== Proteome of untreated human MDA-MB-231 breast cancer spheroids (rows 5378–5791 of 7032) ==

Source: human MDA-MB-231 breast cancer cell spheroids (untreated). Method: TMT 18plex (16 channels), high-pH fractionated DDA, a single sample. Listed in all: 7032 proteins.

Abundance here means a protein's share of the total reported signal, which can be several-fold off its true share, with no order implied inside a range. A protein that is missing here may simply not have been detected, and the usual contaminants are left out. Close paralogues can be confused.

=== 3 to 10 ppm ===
Mitochondrial potassium channel ATP-binding subunit (ABCB8); Alpha/beta hydrolase domain-containing protein 17B (ABHD17B); Acyl-CoA dehydrogenase family member 11 (ACAD11); Beta-actin-like protein 2 (ACTBL2); Adenylate cyclase type 6 (ADCY6); Protein argonaute-1 (AGO1); Allograft inflammatory factor 1-like (AIF1L); AFG2-interacting ribosome maturation factor (AIRIM); 5-aminolevulinate synthase, non-specific, mitochondrial (ALAS1); Dol-P-Man:Man(7)GlcNAc(2)-PP-Dol alpha-1,6-mannosyltransferase (ALG12); N-acetylglucosamine-6-phosphate deacetylase (AMDHD2); Angiomotin-like protein 1 (AMOTL1); AMP deaminase 3 (AMPD3); AP-1 complex-associated regulatory protein (AP1AR); AP-3 complex subunit sigma-2 (AP3S2); AP-4 complex subunit beta-1 (AP4B1); AP-4 complex subunit epsilon-1 (AP4E1); AP-5 complex subunit beta-1 (AP5B1); AP-5 complex subunit mu-1 (AP5M1); Adenomatous polyposis coli protein (APC); DNA dC->dU-editing enzyme APOBEC-3F (APOBEC3F).
DNA dC->dU-editing enzyme APOBEC-3G (APOBEC3G); Amyloid protein-binding protein 2 (APPBP2); Arginase-2, mitochondrial (ARG2); Rho GTPase-activating protein 27 (ARHGAP27); Rho GTPase-activating protein 32 (ARHGAP32); Rho guanine nucleotide exchange factor 40 (ARHGEF40); ADP-ribosylation factor-like protein 6 (ARL6); Sarcoplasmic/endoplasmic reticulum calcium ATPase regulator ARLN (ARLN); cAMP-regulated phosphoprotein 19 (ARPP19); Arylsulfatase B (ARSB); Arsenite methyltransferase (AS3MT); Alpha-tubulin N-acetyltransferase 1 (ATAT1); Ubiquitin-like protein ATG12 (ATG12); Phospholipid-transporting ATPase IH (ATP11A); Calcium-transporting ATPase type 2C member 2 (ATP2C2); ATP synthase F(0) complex subunit e, mitochondrial (ATP5ME); Phospholipid-transporting ATPase IA (ATP8A1); ATP synthase mitochondrial F1 complex assembly factor 1 (ATPAF1); Beta-1,4-glucuronyltransferase 1 (B4GAT1); B9 domain-containing protein 1 (B9D1); Baculoviral IAP repeat-containing protein 5 (BIRC5).
Biogenesis of lysosome-related organelles complex 1 subunit 3 (BLOC1S3); Golgin-45 (BLZF1); Breast cancer metastasis-suppressor 1-like protein (BRMS1L); Bromodomain and WD repeat-containing protein 1 (BRWD1); B box and SPRY domain-containing protein (BSPRY); Mitotic checkpoint serine/threonine-protein kinase BUB1 (BUB1); UPF0729 protein C18orf32 (C18orf32); Protein C19orf12 (C19orf12); UPF0449 protein C19orf25 (C19orf25); UPF0688 protein C1orf174 (C1orf174); Uncharacterized protein C1orf198 (C1orf198); Protein C1orf43 (C1orf43); C2 domain-containing protein 2 (C2CD2); Phospholipid transfer protein C2CD2L (C2CD2L); Ashwin (C2orf49); Guanine nucleotide exchange factor C9orf72 (C9orf72); Calcineurin-binding protein cabin-1 (CABIN1); Splicing factor Cactin (CACTIN); Calcium/calmodulin-dependent protein kinase type IV (CAMK4); Calmodulin-regulated spectrin-associated protein 3 (CAMSAP3); Caspase-4 (CASP4).
Coiled-coil domain-containing protein 40 (CCDC40); Coiled-coil domain-containing protein 85C (CCDC85C); G1/S-specific cyclin-D1 (CCND1); G1/S-specific cyclin-D3 (CCND3); Cyclin-H (CCNH); Cyclin-Y (CCNY); Cell division cycle protein 20 homolog (CDC20); Cdc42 effector protein 1 (CDC42EP1); Cell division cycle-associated protein 2 (CDCA2); Cyclin-dependent kinase 19 (CDK19); Centromere protein T (CENPT); Centrosomal protein of 135 kDa (CEP135); Centrosomal protein of 170 kDa protein B (CEP170B); Centrosomal protein of 192 kDa (CEP192); Inactive glycosyltransferase 25 family member 3 (CERCAM); Cocaine esterase (CES2); Protein cholesin (CHLSN); N-chimaerin (CHN1); Cip1-interacting zinc finger protein (CIZ1); Claudin-3 (CLDN3); Polyribonucleotide 5'-hydroxyl-kinase Clp1 (CLP1).
COX assembly mitochondrial protein 2 homolog (CMC2); CCR4-NOT transcription complex subunit 7 (CNOT7); Protein canopy homolog 4 (CNPY4); Contactin-associated protein 1 (CNTNAP1); Cytochrome c oxidase assembly factor 4 homolog, mitochondrial (COA4); Collagen alpha-1(II) chain (COL2A1); COMM domain-containing protein 6 (COMMD6); COMM domain-containing protein 9 (COMMD9); Atypical kinase COQ8A, mitochondrial (COQ8A); Coronin-2A (CORO2A); Cytochrome c oxidase assembly protein COX16 homolog, mitochondrial (COX16); Cleavage and polyadenylation specificity factor subunit 4 (CPSF4); Protein cereblon (CRBN); Peroxisomal carnitine O-octanoyltransferase (CROT); CTD nuclear envelope phosphatase 1 (CTDNEP1); Cystathionine gamma-lyase (CTH); Cullin-9 (CUL9); Copper homeostasis protein cutC homolog (CUTC); Lysosomal membrane ascorbate-dependent ferrireductase CYB561A3 (CYB561A3); Cytochrome b5 reductase 4 (CYB5R4); Cytohesin-1 (CYTH1).
D-2-hydroxyglutarate dehydrogenase, mitochondrial (D2HGDH); DDB1- and CUL4-associated factor 10 (DCAF10); DDB1- and CUL4-associated factor 5 (DCAF5); m7GpppN-mRNA hydrolase (DCP2); DCN1-like protein 3 (DCUN1D3); DCN1-like protein 4 (DCUN1D4); DNA damage-binding protein 2 (DDB2); DENN domain-containing protein 1A (DENND1A); Protein DENND6A (DENND6A); Derlin-1 (DERL1); Dehydrogenase/reductase SDR family member 13 (DHRS13); Probable ATP-dependent RNA helicase DHX35 (DHX35); Disco-interacting protein 2 homolog A (DIP2A); DnaJ homolog subfamily C member 30, mitochondrial (DNAJC30); Deoxyribonuclease-1-like 1 (DNASE1L1); Deoxyhypusine hydroxylase (DOHH); Protein C-mannosyl-transferase DPY19L1 (DPY19L1); Probable C-mannosyltransferase DPY19L4 (DPY19L4); Transcription factor E2F4 (E2F4); Receptor-binding cancer antigen expressed on SiSo cells (EBAG9); 3-beta-hydroxysteroid-Delta(8),Delta(7)-isomerase (EBP).
Endonuclease/exonuclease/phosphatase family domain-containing protein 1 (EEPD1); BRCA2-interacting transcriptional repressor EMSY (EMSY); EGF domain-specific O-linked N-acetylglucosamine transferase (EOGT); Ephrin type-A receptor 3 (EPHA3); Receptor tyrosine-protein kinase erbB-2 (ERBB2); Epithelial splicing regulatory protein 1 (ESRP1); Exostosin-1 (EXT1); Protein phosphatase EYA3 (EYA3); Fas apoptotic inhibitory molecule 1 (FAIM); Membrane protein FAM174B (FAM174B); Protein FAM219A (FAM219A); Protein FAM83D (FAM83D); Protein FAM83G (FAM83G); Tumor necrosis factor receptor superfamily member 6 (FAS); Protocadherin Fat 4 (FAT4); F-box/WD repeat-containing protein 5 (FBXW5); L-fucose kinase (FCSK); Fasciculation and elongation protein zeta-2 (FEZ2); Four and a half LIM domains protein 1 (FHL1); Four and a half LIM domains protein 3 (FHL3); FLYWCH family member 2 (FLYWCH2).
Fructosamine-3-kinase (FN3K); Fos-related antigen 2 (FOSL2); Forkhead box protein K2 (FOXK2); Tyrosine-protein kinase FRK (FRK); FERM domain-containing protein 6 (FRMD6); tRNA (cytidine(32)/guanosine(34)-2'-O)-methyltransferase (FTSJ1); Trans-acting T-cell-specific transcription factor GATA-3 (GATA3); GDP-D-glucose phosphorylase 1 (GDPGP1); ADP-ribosylation factor-binding protein GGA3 (GGA3); Gametogenetin-binding protein 2 (GGNBP2); Glutathione hydrolase 7 (GGT7); DNA replication complex GINS protein SLD5 (GINS4); Golgi-associated plant pathogenesis-related protein 1 (GLIPR2); Glucocorticoid modulatory element-binding protein 1 (GMEB1); Golgi reassembly-stacking protein 1 (GORASP1); G protein-regulated inducer of neurite outgrowth 1 (GPRIN1); GRAM domain-containing protein 4 (GRAMD4); G protein-coupled receptor kinase 6 (GRK6); Glutathione S-transferase C-terminal domain-containing protein (GSTCD); General transcription factor 3C polypeptide 3 (GTF3C3); GTP-binding protein 10 (GTPBP10).
GTP-binding protein 2 (GTPBP2); HAUS augmin-like complex subunit 4 (HAUS4); Host cell factor 2 (HCFC2); Histone deacetylase 7 (HDAC7); 5'-deoxynucleotidase HDDC2 (HDDC2); Guanosine-3',5'-bis(diphosphate) 3'-pyrophosphohydrolase MESH1 (HDDC3); BLOC-2 complex member HPS5 (HPS5); Huntingtin-interacting protein K (HYPK); Alpha-L-iduronidase (IDUA); Intraflagellar transport protein 74 homolog (IFT74); Immunoglobulin superfamily member 3 (IGSF3); Inhibitor of nuclear factor kappa-B kinase subunit epsilon (IKBKE); Inhibitor of growth protein 1 (ING1); Chromatin-remodeling ATPase INO80 (INO80); INO80 complex subunit C (INO80C); Interferon regulatory factor 6 (IRF6); Iroquois-class homeodomain protein IRX-5 (IRX5); Junctional cadherin 5-associated protein (JCAD); Histone acetyltransferase KAT8 (KAT8); BTB/POZ domain-containing protein KCTD15 (KCTD15); BTB/POZ domain-containing protein KCTD5 (KCTD5).
Lysine-specific demethylase 4A (KDM4A); Lysine-specific demethylase 4B (KDM4B); Lysine-specific demethylase 5A (KDM5A); Bifunctional peptidase and arginyl-hydroxylase JMJD5 (KDM8); KH homology domain-containing protein 4 (KHDC4); Uncharacterized protein KIAA0930 (KIAA0930); Kelch-like protein 11 (KLHL11); LIM domain-binding protein 1 (LDB1); Galectin-related protein (LGALSL); LIM domain-containing protein 2 (LIMD2); Protein lin-54 homolog (LIN54); Phosphatidate phosphatase LPIN2 (LPIN2); Low-density lipoprotein receptor-related protein 6 (LRP6); LysM and putative peptidoglycan-binding domain-containing protein 2 (LYSMD2); Mitotic spindle assembly checkpoint protein MAD2B (MAD2L2); Amine oxidase [flavin-containing] A (MAOA); Mitogen-activated protein kinase kinase kinase 1 (MAP3K1); Mitogen-activated protein kinase kinase kinase 2 (MAP3K2); Mitogen-activated protein kinase kinase kinase 4 (MAP3K4); MAP/microtubule affinity-regulating kinase 3 (MARK3); Serine/threonine-protein kinase greatwall (MASTL).
Acyl-coenzyme A thioesterase MBLAC2 (MBLAC2); Malonyl-CoA-acyl carrier protein transacylase, mitochondrial (MCAT); Colorectal mutant cancer protein (MCC); Induced myeloid leukemia cell differentiation protein Mcl-1 (MCL1); Mucolipin-1 (MCOLN1); Calcium uniporter regulatory subunit MCUb, mitochondrial (MCUB); Mediator of RNA polymerase II transcription subunit 15 (MED15); Mediator of RNA polymerase II transcription subunit 7 (MED7); Maternal embryonic leucine zipper kinase (MELK); Hepatocyte growth factor receptor (MET); Methyltransferase-like 26 (METTL26); Protein-L-histidine N-pros-methyltransferase (METTL9); Mid1-interacting protein 1 (MID1IP1); Ubiquitin carboxyl-terminal hydrolase MINDY-3 (MINDY3); Muskelin (MKLN1); Methylmalonic aciduria type A protein, mitochondrial (MMAA); M-phase phosphoprotein 8 (MPHOSPH8); Large ribosomal subunit protein uL14m (MRPL14); Small ribosomal subunit protein uS12m (MRPS12); Metastasis-associated protein MTA3 (MTA3); Methylenetetrahydrofolate reductase (NADPH) (MTHFR).
Phosphatidylinositol-3,5-bisphosphate 3-phosphatase MTMR14 (MTMR14); Phosphatidylinositol-3,5-bisphosphate 3-phosphatase MTMR3 (MTMR3); Protein MTSS 1 (MTSS1); Myosin regulatory light polypeptide 9 (MYL9); NEDD4-binding protein 1 (N4BP1); N-alpha-acetyltransferase 16, NatA auxiliary subunit (NAA16); N-acylethanolamine-hydrolyzing acid amidase (NAAA); Beta-soluble NSF attachment protein (NAPB); Probable N-acetyltransferase 14 (NAT14); Neurobeachin (NBEA); Neurobeachin-like protein 1 (NBEAL1); Cytoplasmic protein NCK2 (NCK2); Nuclear receptor coactivator 6 (NCOA6); Nectin-3 (NECTIN3); Protein NEDD1 (NEDD1); Nucleolus and neural progenitor protein (NEPRO); Nexilin (NEXN); Nuclear factor 1 A-type (NFIA); NF-kappa-B inhibitor beta (NFKBIB); Nuclear factor related to kappa-B-binding protein (NFRKB); NF-X1-type zinc finger protein NFXL1 (NFXL1).
Nucleolar protein 8 (NOL8); Neurogenic locus notch homolog protein 3 (NOTCH3); Non-structural maintenance of chromosomes element 4 homolog A (NSMCE4A); 7-methylguanosine phosphate-specific 5'-nucleotidase (NT5C3B); Protein N-terminal asparagine amidohydrolase (NTAN1); NudC domain-containing protein 2 (NUDCD2); Outer dense fiber protein 2 (ODF2); Calcium release-activated calcium channel protein 1 (ORAI1); ORM1-like protein 2 (ORMDL2); Prolyl 3-hydroxylase 2 (P3H2); ATPase PAAT (PAAT); Protein-arginine deiminase type-3 (PADI3); Phosphoprotein associated with glycosphingolipid-enriched microdomains 1 (PAG1); Protein mono-ADP-ribosyltransferase PARP10 (PARP10); Phenazine biosynthesis-like domain-containing protein (PBLD); Protocadherin alpha-C2 (PCDHAC2); PDZ domain-containing protein 8 (PDZD8); Peroxisome biogenesis factor 10 (PEX10); Phosphoglucomutase-like protein 5 (PGM5); Phosphatase and actin regulator 4 (PHACTR4); Polyhomeotic-like protein 2 (PHC2).
Polyhomeotic-like protein 3 (PHC3); PHD finger protein 20-like protein 1 (PHF20L1); Phosphatidylinositol 3-kinase regulatory subunit beta (PIK3R2); 1-phosphatidylinositol 3-phosphate 5-kinase (PIKFYVE); Membrane-associated phosphatidylinositol transfer protein 1 (PITPNM1); Plakophilin-4 (PKP4); Phospholipase D2 (PLD2); Pleckstrin homology domain-containing family A member 3 (PLEKHA3); Polyisoprenoid diphosphate/phosphate phosphohydrolase PLPP6 (PLPP6); Plexin-B1 (PLXNB1); Phorbol-12-myristate-13-acetate-induced protein 1 (PMAIP1); PMS1 protein homolog 1 (PMS1); Paraneoplastic antigen Ma1 (PNMA1); Pogo transposable element with KRAB domain (POGK); DNA-directed RNA polymerase II subunit RPB4 (POLR2D); DNA-directed RNA polymerase III subunit RPC6 (POLR3F); Protein O-linked-mannose beta-1,2-N-acetylglucosaminyltransferase 1 (POMGNT1); Probable protein phosphatase 1N (PPM1N); Serine/threonine-protein phosphatase 2B catalytic subunit beta isoform (PPP3CB); Protein arginine N-methyltransferase 9 (PRMT9); Protein-tyrosine kinase 2-beta (PTK2B).
Prostate tumor-overexpressed gene 1 protein (PTOV1); Protein tyrosine phosphatase type IVA 1 (PTP4A1); Receptor-type tyrosine-protein phosphatase epsilon (PTPRE); Pumilio homolog 2 (PUM2); Glutamyl-tRNA(Gln) amidotransferase subunit A, mitochondrial (QRSL1); Ras-related protein Rab-30 (RAB30); Ras-related protein Rab-6D (RAB6D); Rab9 effector protein with kelch motifs (RABEPK); E3 ubiquitin-protein ligase RAD18 (RAD18); Retinoid-binding protein 7 (RBP7); Roquin-2 (RC3H2); Reticulophagy regulator 2 (RETREG2); DNA-binding protein RFX5 (RFX5); Ral guanine nucleotide dissociation stimulator-like 2 (RGL2); Inactive rhomboid protein 1 (RHBDF1); RILP-like protein 1 (RILPL1); RecQ-mediated genome instability protein 2 (RMI2); Retinitis pigmentosa 9 protein (RP9); Ribose-5-phosphate isomerase (RPIA); Ribosomal protein eL42-like (RPL36AL); Pseudouridylate synthase RPUSD2 (RPUSD2).
Rhotekin (RTKN); Reticulon-2 (RTN2); NAD(P)H oxidoreductase RTN4IP1, mitochondrial (RTN4IP1); RUN domain-containing protein 1 (RUNDC1); RING1 and YY1-binding protein (RYBP); SAM and SH3 domain-containing protein 1 (SASH1); Myotubularin-related protein 13 (SBF2); S phase cyclin A-associated protein in the endoplasmic reticulum (SCAPER); Septin-6 (SEPTIN6); Serine incorporator 1 (SERINC1); Serine incorporator 5 (SERINC5); Vesicle transport protein SFT2B (SFT2D2); SAGA-associated factor 29 (SGF29); SH3 domain-binding protein 5 (SH3BP5); SH3 domain-containing protein 19 (SH3D19); Signal-regulatory protein beta-1 isoform 3 (SIRPB1); NAD-dependent protein deacylase sirtuin-6 (SIRT6); Sodium-dependent phosphate transporter 2 (SLC20A2); Solute carrier family 25 member 44 (SLC25A44); Proton-coupled zinc antiporter SLC30A5 (SLC30A5); Sugar transporter SWEET1 (SLC50A1).
Solute carrier family 66 member 2 (SLC66A2); Schlafen family member 11 (SLFN11); Small integral membrane protein 7 (SMIM7); Cyclic GMP-AMP phosphodiesterase SMPDL3A (SMPDL3A); Acid sphingomyelinase-like phosphodiesterase 3b (SMPDL3B); N-lysine methyltransferase SMYD2 (SMYD2); Synaptosomal-associated protein 47 (SNAP47); Sorting nexin-21 (SNX21); Sorting nexin-29 (SNX29); Sorting nexin-33 (SNX33); Sperm-associated antigen 1 (SPAG1); Spatacsin (SPG11); Spectrin beta chain, non-erythrocytic 4 (SPTBN4); Sterol regulatory element-binding protein 2 (SREBF2); Serum response factor (SRF); Serine racemase (SRR); Afadin- and alpha-actinin-binding protein (SSX2IP); CMP-N-acetylneuraminate-beta-galactosamide-alpha-2,3-sialyltransferase 1 (ST3GAL1); STING ER exit protein (STEEP1); Serine/threonine-protein kinase 26 (STK26); Serine/threonine-protein kinase 38-like (STK38L).
SUN domain-containing ossification factor (SUCO); Syncoilin (SYNC); Synaptotagmin-like protein 1 (SYTL1); TGF-beta-activated kinase 1 and MAP3K7-binding protein 1 (TAB1); TGF-beta-activated kinase 1 and MAP3K7-binding protein 2 (TAB2); Transcription initiation factor TFIID subunit 9 (TAF9); Phosphatidate cytidylyltransferase, mitochondrial (TAMM41); TRAF family member-associated NF-kappa-B activator (TANK); Protein TASOR 2 (TASOR2); TBC1 domain family member 25 (TBC1D25); TBC1 domain family member 30 (TBC1D30); TBC1 domain family member 8 (TBC1D8); TATA box-binding protein-like 2 (TBPL2); Tectonin beta-propeller repeat-containing protein 2 (TECPR2); Alpha-globin transcription factor CP2 (TFCP2); Transforming growth factor beta-2 proprotein (TGFB2); tRNA (32-2'-O)-methyltransferase regulator THADA (THADA); Thrombospondin-3 (THBS3); Thiamine-triphosphatase (THTPA); Transmembrane protein 131 (TMEM131); Trimeric intracellular cation channel type A (TMEM38A).
E3 ubiquitin-protein ligase TRAF7 (TRAF7); Translocating chain-associated membrane protein 2 (TRAM2); Trafficking protein particle complex subunit 2B (TRAPPC2B); Trafficking protein particle complex subunit 6B (TRAPPC6B); E3 ubiquitin-protein ligase TRIM11 (TRIM11); Transient receptor potential cation channel subfamily M member 4 (TRPM4); tRNA-splicing endonuclease subunit Sen2 (TSEN2); tRNA-splicing endonuclease subunit Sen54 (TSEN54); Tetraspanin-14 (TSPAN14); Tetratricopeptide repeat protein 5 (TTC5); Dual specificity protein kinase TTK (TTK); Terminal uridylyltransferase 4 (TUT4); Thioredoxin domain-containing protein 15 (TXNDC15); Thioredoxin-like protein 4B (TXNL4B); Non-receptor tyrosine-protein kinase TYK2 (TYK2); E3 ubiquitin-protein ligase UBR3 (UBR3); USP6 N-terminal-like protein (USP6NL); UV radiation resistance-associated gene protein (UVRAG); UDP-glucuronic acid decarboxylase 1 (UXS1); Vascular endothelial zinc finger 1 (VEZF1); Vacuolar ATPase assembly integral membrane protein VMA21 (VMA21).
Vacuolar protein sorting-associated protein 37C (VPS37C); V-type immunoglobulin domain-containing suppressor of T-cell activation (VSIR); V-set and transmembrane domain-containing protein 2-like protein (VSTM2L); WW domain-binding protein 4 (WBP4); X antigen family member 1 (XAGE1A); Zinc finger and BTB domain-containing protein 38 (ZBTB38); Zinc finger MIZ domain-containing protein 1 (ZMIZ1); BUB3-interacting and GLEBS motif-containing protein ZNF207 (ZNF207); Zinc finger protein 362 (ZNF362); E3 SUMO-protein ligase ZNF451 (ZNF451); Zinc finger protein 48 (ZNF48); Zinc finger protein 703 (ZNF703); Zinc finger protein 800 (ZNF800); Zinc finger HIT domain-containing protein 3 (ZNHIT3); ZZ-type zinc finger-containing protein 3 (ZZZ3).